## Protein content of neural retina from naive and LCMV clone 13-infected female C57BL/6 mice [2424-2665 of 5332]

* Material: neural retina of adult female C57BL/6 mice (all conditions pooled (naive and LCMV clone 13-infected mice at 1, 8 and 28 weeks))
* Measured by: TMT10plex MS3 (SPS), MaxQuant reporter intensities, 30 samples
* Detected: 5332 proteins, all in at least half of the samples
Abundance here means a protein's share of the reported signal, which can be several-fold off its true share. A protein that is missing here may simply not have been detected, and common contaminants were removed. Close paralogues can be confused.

2424. Cst3, Cystatin-C | 31 ppm
2425. Cux1, Homeobox protein cut-like 1 | 31 ppm
2426. Nelfe, Negative elongation factor E | 31 ppm
2427. Sdhc, Succinate dehydrogenase cytochrome b560 subunit, mitochondrial | 31 ppm
2428. Cntnap2, Contactin-associated protein-like 2 | 31 ppm
2429. Ccdc93, Coiled-coil domain-containing protein 93 | 31 ppm
2430. Sepsecs, O-phosphoseryl-tRNA(Sec) selenium transferase | 31 ppm
2431. Hspb1, Heat shock protein beta-1 | 31 ppm
2432. Kctd8, BTB/POZ domain-containing protein KCTD8 | 31 ppm
2433. Tmsb4x, Thymosin beta-4 | 31 ppm
2434. Chgb, Secretogranin-1 | 31 ppm
2435. Stat3, Signal transducer and activator of transcription 3 | 31 ppm
2436. Als2, Alsin | 31 ppm
2437. Gfpt1, Glutamine--fructose-6-phosphate aminotransferase [isomerizing] 1 | 30 ppm
2438. Ptgr3, Prostaglandin reductase-3 | 30 ppm
2439. Rhob, Rho-related GTP-binding protein RhoB | 30 ppm
2440. Exosc9, Exosome complex component RRP45 | 30 ppm
2441. Mccc2, Methylcrotonoyl-CoA carboxylase beta chain, mitochondrial | 30 ppm
2442. Cyp51a1, Lanosterol 14-alpha demethylase | 30 ppm
2443. Ccdc91, Coiled-coil domain-containing protein 91 | 30 ppm
2444. Cdkn1b, Cyclin-dependent kinase inhibitor 1B | 30 ppm
2445. Phc2, Polyhomeotic-like protein 2 | 30 ppm
2446. Lsm6, U6 snRNA-associated Sm-like protein LSm6 | 30 ppm
2447. Ap3m1, AP-3 complex subunit mu-1 | 30 ppm
2448. Cisd3, CDGSH iron-sulfur domain-containing protein 3, mitochondrial | 30 ppm
2449. Pkp4, Plakophilin-4 | 30 ppm
2450. Llgl2, LLGL scribble cell polarity complex component 2 | 30 ppm
2451. Samd7, Sterile alpha motif domain-containing protein 7 | 30 ppm
2452. Iqgap2, Ras GTPase-activating-like protein IQGAP2 | 30 ppm
2453. Eif6, Eukaryotic translation initiation factor 6 | 30 ppm
2454. Nid2, Nidogen-2 | 30 ppm
2455. Ggct, Gamma-glutamylcyclotransferase | 30 ppm
2456. Pym1, Partner of Y14 and mago | 30 ppm
2457. Nras, GTPase NRas | 30 ppm
2458. Exoc7, Exocyst complex component 7 | 30 ppm
2459. Terf2ip, Telomeric repeat-binding factor 2-interacting protein 1 | 30 ppm
2460. Thoc5, THO complex subunit 5 homolog | 30 ppm
2461. Magi3, Membrane-associated guanylate kinase, WW and PDZ domain-containing protein 3 | 30 ppm
2462. Elp2, Elongator complex protein 2 | 30 ppm
2463. Aprt, Adenine phosphoribosyltransferase | 30 ppm
2464. Fip1l1, Pre-mRNA 3'-end-processing factor FIP1 | 30 ppm
2465. Osgep, tRNA N6-adenosine threonylcarbamoyltransferase | 30 ppm
2466. Dctn6, Dynactin subunit 6 | 29 ppm
2467. Slc39a7, Zinc transporter SLC39A7 | 29 ppm
2468. Nup54, Nuclear pore complex protein Nup54 | 29 ppm
2469. Sephs1, Selenide, water dikinase 1 | 29 ppm
2470. Chkb, Choline/ethanolamine kinase | 29 ppm
2471. Lactb2, Endoribonuclease LACTB2 | 29 ppm
2472. Aimp2, Aminoacyl tRNA synthase complex-interacting multifunctional protein 2 | 29 ppm
2473. Sat2, Thialysine N-epsilon-acetyltransferase | 29 ppm
2474. Bcas2, Pre-mRNA-splicing factor SPF27 | 29 ppm
2475. Gtf2f1, General transcription factor IIF subunit 1 | 29 ppm
2476. Zyx, Zyxin | 29 ppm
2477. Slc44a2, Choline transporter-like protein 2 | 29 ppm
2478. Pter, N-acetyltaurine hydrolase | 29 ppm
2479. Dnaja3, DnaJ homolog subfamily A member 3, mitochondrial | 29 ppm
2480. Elfn1, Protein ELFN1 | 29 ppm
2481. Rp1, Oxygen-regulated protein 1 | 29 ppm
2482. Tbcc, Tubulin-specific chaperone C | 29 ppm
2483. Usp19, Ubiquitin carboxyl-terminal hydrolase 19 | 29 ppm
2484. Vps35l, VPS35 endosomal protein-sorting factor-like | 29 ppm
2485. Paip1, Polyadenylate-binding protein-interacting protein 1 | 29 ppm
2486. Arih2, E3 ubiquitin-protein ligase ARIH2 | 29 ppm
2487. Kpna4, Importin subunit alpha-3 | 29 ppm
2488. Tbl2, Transducin beta-like protein 2 | 29 ppm
2489. Mxra7, Matrix-remodeling-associated protein 7 | 29 ppm
2490. Lclat1, Lysocardiolipin acyltransferase 1 | 29 ppm
2491. Stxbp3, Syntaxin-binding protein 3 | 29 ppm
2492. Shfl, Shiftless antiviral inhibitor of ribosomal frameshifting protein homolog | 29 ppm
2493. Fbll1, RNA 2'-O-methyltransferase FBLL1 | 29 ppm
2494. Herc4, Probable E3 ubiquitin-protein ligase HERC4 | 29 ppm
2495. Bbs5, BBSome complex member BBS5 | 29 ppm
2496. Faah, Fatty-acid amide hydrolase 1 | 29 ppm
2497. Mycbp2, E3 ubiquitin-protein ligase MYCBP2 | 29 ppm
2498. Gtf3c2, General transcription factor 3C polypeptide 2 | 29 ppm
2499. Gtf3c4, General transcription factor 3C polypeptide 4 | 29 ppm
2500. L2hgdh, L-2-hydroxyglutarate dehydrogenase, mitochondrial | 29 ppm
2501. Tbcd, Tubulin-specific chaperone D | 29 ppm
2502. Lnpk, Endoplasmic reticulum junction formation protein lunapark | 29 ppm
2503. Kcnv2, Potassium voltage-gated channel subfamily V member 2 | 29 ppm
2504. Cpsf3, Cleavage and polyadenylation specificity factor subunit 3 | 29 ppm
2505. Txndc17, Thioredoxin domain-containing protein 17 | 29 ppm
2506. Tkfc, Triokinase/FMN cyclase | 29 ppm
2507. Ptpra, Receptor-type tyrosine-protein phosphatase alpha | 28 ppm
2508. Dcakd, Dephospho-CoA kinase domain-containing protein | 28 ppm
2509. Rexo2, Oligoribonuclease, mitochondrial | 28 ppm
2510. Exosc7, Exosome complex exonuclease RRP42 | 28 ppm
2511. Myh4, Myosin-4 | 28 ppm
2512. Snrpc, U1 small nuclear ribonucleoprotein C | 28 ppm
2513. Cend1, Cell cycle exit and neuronal differentiation protein 1 | 28 ppm
2514. Kng1, Kininogen-1 | 28 ppm
2515. Suclg2, Succinate--CoA ligase [GDP-forming] subunit beta, mitochondrial | 28 ppm
2516. Rars2, Probable arginine--tRNA ligase, mitochondrial | 28 ppm
2517. Entpd5, Ectonucleoside triphosphate diphosphohydrolase 5 | 28 ppm
2518. Cd82, CD82 antigen | 28 ppm
2519. Gstt3, Glutathione S-transferase theta-3 | 28 ppm
2520. Thnsl1, Threonine synthase-like 1 | 28 ppm
2521. Hmgcs2, Hydroxymethylglutaryl-CoA synthase, mitochondrial | 28 ppm
2522. Ero1a, ERO1-like protein alpha | 28 ppm
2523. Wwox, WW domain-containing oxidoreductase | 28 ppm
2524. Psd3, PH and SEC7 domain-containing protein 3 | 28 ppm
2525. Q9D937, Uncharacterized protein C11orf98 homolog | 28 ppm
2526. Mtap, S-methyl-5'-thioadenosine phosphorylase | 28 ppm
2527. Ddx18, ATP-dependent RNA helicase DDX18 | 28 ppm
2528. Hint3, Adenosine 5'-monophosphoramidase HINT3 | 28 ppm
2529. Gbp2, Guanylate-binding protein 2 | 28 ppm
2530. Memo1, Protein MEMO1 | 28 ppm
2531. Rap2a/Rap2c/Rap2b, Ras-related protein Rap-2a | 28 ppm
2532. Tns3, Tensin-3 | 28 ppm
2533. Ddi2, Protein DDI1 homolog 2 | 28 ppm
2534. Strn, Striatin | 28 ppm
2535. Rbm4b, RNA-binding protein 4B | 28 ppm
2536. Creld2, Protein disulfide isomerase Creld2 | 28 ppm
2537. Ppp1cb, Serine/threonine-protein phosphatase PP1-beta catalytic subunit | 27 ppm
2538. Golga5, Golgin subfamily A member 5 | 27 ppm
2539. Kif1b, Kinesin-like protein KIF1B | 27 ppm
2540. Nup210, Nuclear pore membrane glycoprotein 210 | 27 ppm
2541. Dyrk1a, Dual specificity tyrosine-phosphorylation-regulated kinase 1A | 27 ppm
2542. Jam3, Junctional adhesion molecule C | 27 ppm
2543. Hsd17b11/Hsd17b13, Estradiol 17-beta-dehydrogenase 11 | 27 ppm
2544. Pdpk1, 3-phosphoinositide-dependent protein kinase 1 | 27 ppm
2545. Ctps2, CTP synthase 2 | 27 ppm
2546. Mon2, Protein MON2 homolog | 27 ppm
2547. Elavl4, ELAV-like protein 4 | 27 ppm
2548. Dhx29, ATP-dependent RNA helicase DHX29 | 27 ppm
2549. Plekhb1, Pleckstrin homology domain-containing family B member 1 | 27 ppm
2550. Wrnip1, ATPase WRNIP1 | 27 ppm
2551. Dnajc3, DnaJ homolog subfamily C member 3 | 27 ppm
2552. Setd7, Histone-lysine N-methyltransferase SETD7 | 27 ppm
2553. Uqcr10, Cytochrome b-c1 complex subunit 9 | 27 ppm
2554. Itgb8, Integrin beta-8 | 27 ppm
2555. Lemd3, Inner nuclear membrane protein Man1 | 27 ppm
2556. Dctn3, Dynactin subunit 3 | 27 ppm
2557. Rnf14, E3 ubiquitin-protein ligase RNF14 | 27 ppm
2558. Fau, Small ribosomal subunit protein eS30 | 27 ppm
2559. Cpped1, Serine/threonine-protein phosphatase CPPED1 | 27 ppm
2560. Rps5, Small ribosomal subunit protein uS7 | 27 ppm
2561. Dlgap4, Disks large-associated protein 4 | 27 ppm
2562. Ccdc22, Coiled-coil domain-containing protein 22 | 27 ppm
2563. Ndufaf4, NADH dehydrogenase [ubiquinone] 1 alpha subcomplex assembly factor 4 | 27 ppm
2564. Rprd1a, Regulation of nuclear pre-mRNA domain-containing protein 1A | 27 ppm
2565. Pitrm1, Presequence protease, mitochondrial | 27 ppm
2566. Mapk8, Mitogen-activated protein kinase 8 | 27 ppm
2567. Slc25a25, Mitochondrial adenyl nucleotide antiporter SLC25A25 | 27 ppm
2568. Pgrmc2, Membrane-associated progesterone receptor component 2 | 27 ppm
2569. Mat2b, Methionine adenosyltransferase 2 subunit beta | 27 ppm
2570. Rgr, RPE-retinal G protein-coupled receptor | 27 ppm
2571. Taok3, Serine/threonine-protein kinase TAO3 | 27 ppm
2572. Adgrl3, Adhesion G protein-coupled receptor L3 | 27 ppm
2573. Ech1, Delta(3,5)-Delta(2,4)-dienoyl-CoA isomerase, mitochondrial | 27 ppm
2574. Ndufb1, NADH dehydrogenase [ubiquinone] 1 beta subcomplex subunit 1 | 27 ppm
2575. Thoc6, THO complex subunit 6 homolog | 27 ppm
2576. Lpcat1, Lysophosphatidylcholine acyltransferase 1 | 27 ppm
2577. Sipa1l3, Signal-induced proliferation-associated 1-like protein 3 | 27 ppm
2578. Hpcal4, Hippocalcin-like protein 4 | 27 ppm
2579. Cdk5rap3, CDK5 regulatory subunit-associated protein 3 | 27 ppm
2580. Gstz1, Maleylacetoacetate isomerase | 27 ppm
2581. Vps50, Syndetin | 27 ppm
2582. Txn2, Thioredoxin, mitochondrial | 27 ppm
2583. Tbl1x, F-box-like/WD repeat-containing protein TBL1X | 27 ppm
2584. Tfip11, Tuftelin-interacting protein 11 | 26 ppm
2585. Nucb2, Nucleobindin-2 | 26 ppm
2586. Lamtor1, Ragulator complex protein LAMTOR1 | 26 ppm
2587. Nosip, Nitric oxide synthase-interacting protein | 26 ppm
2588. Dnaja4, DnaJ homolog subfamily A member 4 | 26 ppm
2589. Gabrb2/Gabrb1, Gamma-aminobutyric acid receptor subunit beta-2 | 26 ppm
2590. Arhgap35, Rho GTPase-activating protein 35 | 26 ppm
2591. D8Ertd738e, Leydig cell tumor 10 kDa protein homolog | 26 ppm
2592. Camsap2, Calmodulin-regulated spectrin-associated protein 2 | 26 ppm
2593. Yes1, Tyrosine-protein kinase Yes | 26 ppm
2594. Ndufaf3, NADH dehydrogenase [ubiquinone] 1 alpha subcomplex assembly factor 3 | 26 ppm
2595. Trip10, Cdc42-interacting protein 4 | 26 ppm
2596. Fmr1, Fragile X messenger ribonucleoprotein 1 | 26 ppm
2597. Kiaa1671, Uncharacterized protein KIAA1671 | 26 ppm
2598. Nat14, Probable N-acetyltransferase 14 | 26 ppm
2599. Cox7a2, Cytochrome c oxidase subunit 7A2, mitochondrial | 26 ppm
2600. Znf787, Zinc finger protein 787 | 26 ppm
2601. Sf3b6, Splicing factor 3B subunit 6 | 26 ppm
2602. Mccc1, Methylcrotonoyl-CoA carboxylase subunit alpha, mitochondrial | 26 ppm
2603. Pnkp, Bifunctional polynucleotide phosphatase/kinase | 26 ppm
2604. Afg2a, ATPase family gene 2 protein homolog A | 26 ppm
2605. Pum2, Pumilio homolog 2 | 26 ppm
2606. Stk35, Serine/threonine-protein kinase 35 | 26 ppm
2607. Lcp1, Plastin-2 | 26 ppm
2608. Slc12a6, Solute carrier family 12 member 6 | 26 ppm
2609. Uap1, UDP-N-acetylhexosamine pyrophosphorylase | 26 ppm
2610. Adar, Double-stranded RNA-specific adenosine deaminase | 26 ppm
2611. Stag1, Cohesin subunit SA-1 | 26 ppm
2612. Pip4k2a, Phosphatidylinositol 5-phosphate 4-kinase type-2 alpha | 26 ppm
2613. Dtna, Dystrobrevin alpha | 26 ppm
2614. Rpap3, RNA polymerase II-associated protein 3 | 26 ppm
2615. Ash2l, Set1/Ash2 histone methyltransferase complex subunit ASH2 | 26 ppm
2616. Pepd, Xaa-Pro dipeptidase | 26 ppm
2617. Krr1, KRR1 small subunit processome component homolog | 26 ppm
2618. Tub, Tubby protein | 26 ppm
2619. Arid1b, AT-rich interactive domain-containing protein 1B | 26 ppm
2620. Csnk1d/Csnk1e, Casein kinase I isoform delta | 26 ppm
2621. Lamp1, Lysosome-associated membrane glycoprotein 1 | 26 ppm
2622. Nrbp1, Nuclear receptor-binding protein | 26 ppm
2623. Syt7, Synaptotagmin-7 | 26 ppm
2624. Htra2, Serine protease HTRA2, mitochondrial | 26 ppm
2625. Dclk2, Serine/threonine-protein kinase DCLK2 | 26 ppm
2626. Iscu, Iron-sulfur cluster assembly enzyme ISCU | 26 ppm
2627. Dhrs7b, Dehydrogenase/reductase SDR family member 7B | 26 ppm
2628. Col18a1, Collagen alpha-1(XVIII) chain | 25 ppm
2629. Pigt, GPI-anchor transamidase component PIGT | 25 ppm
2630. Diaph1, Protein diaphanous homolog 1 | 25 ppm
2631. Dync1i1, Cytoplasmic dynein 1 intermediate chain 1 | 25 ppm
2632. Atp6ap2, Renin receptor | 25 ppm
2633. Emc2, ER membrane protein complex subunit 2 | 25 ppm
2634. C1ql1, C1q-related factor | 25 ppm
2635. Gmppb, Mannose-1-phosphate guanylyltransferase catalytic subunit beta | 25 ppm
2636. Dync2h1, Cytoplasmic dynein 2 heavy chain 1 | 25 ppm
2637. Creld1, Protein disulfide isomerase Creld1 | 25 ppm
2638. Eml3, Echinoderm microtubule-associated protein-like 3 | 25 ppm
2639. Ogfr, Opioid growth factor receptor | 25 ppm
2640. Xxylt1, Xyloside xylosyltransferase 1 | 25 ppm
2641. Ythdf2, YTH domain-containing family protein 2 | 25 ppm
2642. Rgs7, Regulator of G-protein signaling 7 | 25 ppm
2643. Capns1, Calpain small subunit 1 | 25 ppm
2644. Ccdc126, Coiled-coil domain-containing protein 126 | 25 ppm
2645. Mapk8ip3, C-Jun-amino-terminal kinase-interacting protein 3 | 25 ppm
2646. Ddx56, Probable ATP-dependent RNA helicase DDX56 | 25 ppm
2647. Nat10, RNA cytidine acetyltransferase | 25 ppm
2648. Slc25a23, Mitochondrial adenyl nucleotide antiporter SLC25A23 | 25 ppm
2649. Pbx1, Pre-B-cell leukemia transcription factor 1 | 25 ppm
2650. Gba2, Non-lysosomal glucosylceramidase | 25 ppm
2651. Rbm15, RNA-binding protein 15 | 25 ppm
2652. Rab5b, Ras-related protein Rab-5B | 25 ppm
2653. Crygc, Gamma-crystallin C | 25 ppm
2654. Reps1, RalBP1-associated Eps domain-containing protein 1 | 25 ppm
2655. Dtd1, D-aminoacyl-tRNA deacylase 1 | 25 ppm
2656. Idi1, Isopentenyl-diphosphate Delta-isomerase 1 | 25 ppm
2657. Lsm8, U6 snRNA-associated Sm-like protein LSm8 | 25 ppm
2658. Vps36, Vacuolar protein-sorting-associated protein 36 | 25 ppm
2659. Ppp1r10, Serine/threonine-protein phosphatase 1 regulatory subunit 10 | 25 ppm
2660. Nrf1, Nuclear respiratory factor 1 | 25 ppm
2661. Rfc2, Replication factor C subunit 2 | 25 ppm
2662. Kpna6, Importin subunit alpha-7 | 25 ppm
2663. Sorcs2, VPS10 domain-containing receptor SorCS2 | 25 ppm
2664. Endod1, Endonuclease domain-containing 1 protein | 24 ppm
2665. Spcs1, Signal peptidase complex subunit 1 | 24 ppm